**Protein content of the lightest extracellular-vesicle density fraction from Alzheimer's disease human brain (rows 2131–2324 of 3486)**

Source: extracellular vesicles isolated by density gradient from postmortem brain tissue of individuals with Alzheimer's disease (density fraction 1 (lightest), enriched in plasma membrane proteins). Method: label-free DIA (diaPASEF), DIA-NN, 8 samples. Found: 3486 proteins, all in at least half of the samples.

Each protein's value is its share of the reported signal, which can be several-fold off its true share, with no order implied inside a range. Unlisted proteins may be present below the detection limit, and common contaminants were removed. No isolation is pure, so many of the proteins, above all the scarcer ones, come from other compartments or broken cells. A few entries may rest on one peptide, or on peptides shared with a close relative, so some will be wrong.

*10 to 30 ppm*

- AAMDC
- AASDHPPT
- ABLIM1
- ACSL3
- ACY3
- ADAMTS2
- ADGRL1
- ADK
- AFDN
- AGK
- AGO1
- AGPAT1
- AGT
- AKAP7
- AKT3
- ANKH
- AP3S1
- ARPP19
- ASPH
- ATG9A
- ATXN10
- B3GLCT
- BABAM2
- BCAP29
- BUB3
- C1QTNF5
- CACNA1B
- CD14
- CEP170
- CEPT1
- CES1
- CFH
- CHI3L1
- CHMP3
- CLSTN1
- CNKSR2
- COPA
- CORO2B
- CRKL
- CUL4A/CUL4B
- DCAF7
- DNAJB2
- DUSP3
- DYNC1LI1
- EIF2S3
- EIF3B
- EIF4E
- EIF5
- EIF5A
- EML2
- EPHB2/EPHA7
- EPM2A
- EPM2AIP1
- ERI3
- EVA1B
- EXOC4
- FAF1
- FAM171B
- FAM234A
- FBXL18
- FBXL20
- FDXR
- FGF12
- GABRA4
- GABRD
- GAD2
- GCSH
- GDAP1L1
- GLG1
- GMPS
- GRIK2
- GRK2
- H1-5
- HACD2
- HGS
- HLA-DRB1/HLA-DPB1
- HNRNPA1
- HNRNPU
- HSD17B10
- HSPB8
- HTR1A
- IDS
- IGSF9B
- INA
- ITGA2B
- ITGB3
- ITPA
- KALRN/TRIO
- KCNQ2
- KIAA1671
- KRT19/KRT17
- MAP4K4/MINK1/TNIK
- MCAM
- MCCC2
- MPC1
- MT1F
- MTMR1
- MTOR
- MTX2
- MYG1
- NAGA
- NAP1L1
- NDUFA12
- NDUFB4
- NECAP2
- NF1
- NID1
- NINJ2
- NPDC1
- NPEPL1
- NPTX2
- NRBP2
- OGFRL1
- OSBP
- P2RY1
- PCBD2
- PDGFRB
- PFDN2
- PI16
- PIEZO1
- PIN4
- PIP5K1A
- PLAAT3
- PLD1
- PLPPR2
- PLTP
- PPCDC
- PPP1CA
- PPP6C
- PRMT1
- PRR36
- PSMD12
- PSMD14
- PTPMT1
- PTPRF/PTPRD/PTPRS
- RAB31
- RAB9B
- RCN2
- RER1
- RGS7
- RPL10A
- RPL13A
- RPL15
- RPL3
- RPS12
- RRAGC
- SAR1A
- SCG2
- SCN4B
- SCP2
- SCRIB
- SEC22B
- SERPINF1
- SEZ6L2
- SGSH
- SGTA
- SLC16A2
- SLC22A23
- SLC24A2
- SLC38A1
- SLC9A6
- SNRPD3
- SNX9
- SPCS2
- SPR
- SRC
- SRGAP3
- SSB
- STEAP3
- STS
- STXBP3
- STXBP6
- SYT11
- TATDN1
- TBCD
- TGFBI
- TMBIM1
- TMEM106B
- TMEM222
- TMEM35A
- TMEM47
- TMEM65
- TMPO
- TTYH2
- UNC93B1
- UPF1
- USP15
- VAPB/VAPA
- VPS45
- VTN
- VWA5A
- WDR45
- WIPF3
- ZC2HC1A